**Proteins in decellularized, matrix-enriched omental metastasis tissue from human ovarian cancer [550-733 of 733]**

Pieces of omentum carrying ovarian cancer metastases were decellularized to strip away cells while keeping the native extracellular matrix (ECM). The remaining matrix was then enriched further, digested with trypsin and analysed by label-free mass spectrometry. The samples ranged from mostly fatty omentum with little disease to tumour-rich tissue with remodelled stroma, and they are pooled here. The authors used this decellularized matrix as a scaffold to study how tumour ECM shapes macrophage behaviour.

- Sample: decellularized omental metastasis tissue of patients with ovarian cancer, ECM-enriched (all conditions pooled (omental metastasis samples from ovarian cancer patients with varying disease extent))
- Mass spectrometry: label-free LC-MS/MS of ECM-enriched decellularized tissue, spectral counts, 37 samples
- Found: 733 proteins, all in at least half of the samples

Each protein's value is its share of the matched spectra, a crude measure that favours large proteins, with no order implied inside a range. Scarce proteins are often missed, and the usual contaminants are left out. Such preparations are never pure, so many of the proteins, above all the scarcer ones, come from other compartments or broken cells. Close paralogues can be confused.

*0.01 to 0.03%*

| gene | accession |
| --- | --- |
| ABHD14B | Q96IU4 |
| ACADM | P11310 |
| ACOT9 | Q9Y305 |
| ACTR1A | P61163 |
| ADGRE5 | P48960 |
| AKR7A2 | O43488 |
| ALDOC | P09972 |
| AP2A2 | O94973 |
| AP2M1 | Q96CW1 |
| APEX1 | P27695 |
| APOA2 | P02652 |
| APOC1 | P02654 |
| ARHGAP1 | Q07960 |
| ARHGDIA | P52565 |
| ARL8B | Q9NVJ2 |
| ARPC3 | O15145 |
| ATP5MF | P56134 |
| BANF1 | O75531 |
| BLTP2 | Q14667 |
| BST2 | Q10589 |
| C4B | P0C0L5 |
| CAMK2D | Q13557 |
| CAND1 | Q86VP6 |
| CAPN2 | P17655 |
| CAPNS1 | P04632 |
| CAVIN3 | Q969G5 |
| CD34 | P28906 |
| CD59 | P13987 |
| CD63 | P08962 |
| CD74 | P04233 |
| CHMP1A | Q9HD42 |
| CHMP2A | O43633 |
| CISD1 | Q9NZ45 |
| CLEC3B | P05452 |
| CNN3 | Q15417 |
| CNP | P09543 |
| CNRIP1 | Q96F85 |
| COL5A3 | P25940 |
| COPE | O14579 |
| CORO1A | P31146 |
| COX5A | P20674 |
| COX6C | P09669 |
| COX7A1 | P24310 |
| CTNNA1 | P35221 |
| DAD1 | P61803 |
| DBN1 | Q16643 |
| DBT | P11182 |
| DCXR | Q7Z4W1 |
| DDX3X | O00571 |
| DNAJA3 | Q96EY1 |
| DPM1 | O60762 |
| DPP4 | P27487 |
| ECI1 | P42126 |
| EIF2S1 | P05198 |
| EIF3A | Q14152 |
| EIF4A2 | Q14240 |
| EIF5A | P63241 |
| EMD | P50402 |
| EPRS1 | P07814 |
| ERLIN1 | O75477 |
| ERP29 | P30040 |
| F11R | Q9Y624 |
| FCGRT | P55899 |
| FHL1 | Q13642 |
| FOLR2 | P14207 |
| FTL | P02792 |
| G6PD | P11413 |
| GGT5 | P36269 |
| GNA11 | P29992 |
| GNAI1 | P63096 |
| GNAI3 | P08754 |
| GPX1 | P07203 |
| GPX4 | P36969 |
| GRHPR | Q9UBQ7 |
| HBG2 | P69892 |
| HIBADH | P31937 |
| HLA-B | P01889 |
| HNRNPH1 | P31943 |
| HNRNPL | P14866 |
| HSD17B12 | Q53GQ0 |
| HTRA2 | O43464 |
| ICAM1 | P05362 |
| IDH3A | P50213 |
| IDH3B | O43837 |
| IGKV2-40 | A0A087WW87 |
| IKBIP | Q70UQ0 |
| IMPDH2 | P12268 |
| IST1 | P53990 |
| ITIH4 | Q14624 |
| IVD | P26440 |
| JCHAIN | P01591 |
| LAMP2 | P13473 |
| LGALS3BP | Q08380 |
| LXN | Q9BS40 |
| MAP1B | P46821 |
| MCCC1 | Q96RQ3 |
| MGST1 | P10620 |
| MIF | P14174 |
| MNDA | P41218 |
| MYLK | Q15746 |
| NAPA | P54920 |
| NDUFA12 | Q9UI09 |
| NDUFA6 | P56556 |
| NDUFB10 | O96000 |
| NDUFB4 | O95168 |
| NDUFS2 | O75306 |
| NPEPPS | P55786 |
| NT5E | P21589 |
| OLA1 | Q9NTK5 |
| OPA1 | O60313 |
| P0DOX2 | P0DOX2 |
| PACSIN2 | Q9UNF0 |
| PARVA | Q9NVD7 |
| PDGFRB | P09619 |
| PGRMC1 | O00264 |
| PGRMC2 | O15173 |
| PLS3 | P13797 |
| PLXNB2 | O15031 |
| PRKAR2A | P13861 |
| PRKAR2B | P31323 |
| PSMC2 | P35998 |
| PSMC3 | P17980 |
| PSMD11 | O00231 |
| PSME2 | Q9UL46 |
| RAB14 | P61106 |
| RAB6A | P20340 |
| RAP1A | P62834 |
| REEP5 | Q00765 |
| RPL10 | P27635 |
| RPL10A | P62906 |
| RPL12 | P30050 |
| RPL14 | P50914 |
| RPL15 | P61313 |
| RPL22 | P35268 |
| RPL28 | P46779 |
| RPL3 | P39023 |
| RPL30 | P62888 |
| RPL6 | Q02878 |
| RPL7 | P18124 |
| RPL7A | P62424 |
| RPS12 | P25398 |
| RPS13 | P62277 |
| RPS19 | P39019 |
| RPS24 | P62847 |
| RPS25 | P62851 |
| RPS7 | P62081 |
| RUVBL1 | Q9Y265 |
| S100A4 | P26447 |
| SCARB2 | Q14108 |
| SCP2 | P22307 |
| SEC22B | O75396 |
| SEPTIN11 | Q9NVA2 |
| SH3BGRL | O75368 |
| SLC25A1 | P53007 |
| SLC25A11 | Q02978 |
| SLC25A4 | P12235 |
| SLC3A2 | P08195 |
| SNTB2 | Q13425 |
| SPCS3 | P61009 |
| ST13P4 | Q8IZP2 |
| STT3A | P46977 |
| SYPL1 | Q16563 |
| TMED4 | Q7Z7H5 |
| TMED9 | Q9BVK6 |
| TMEM109 | Q9BVC6 |
| TNS1 | Q9HBL0 |
| TOMM22 | Q9NS69 |
| TPD52L2 | O43399 |
| TPM2 | P07951 |
| TPM3 | P06753 |
| TPP1 | O14773 |
| TUBB6 | Q9BUF5 |
| TWF1 | Q12792 |
| UQCRB | P14927 |
| UQCRQ | O14949 |
| UTRN | P46939 |
| VAMP3 | Q15836 |
| VPS35 | Q96QK1 |
| VWA1 | Q6PCB0 |
| YWHAH | Q04917 |

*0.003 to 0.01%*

| gene name | protein id |
| --- | --- |
| IGKV3-20 | P01619 |
| LAMTOR3 | Q9UHA4 |
| RALA | P11233 |
| SCCPDH | Q8NBX0 |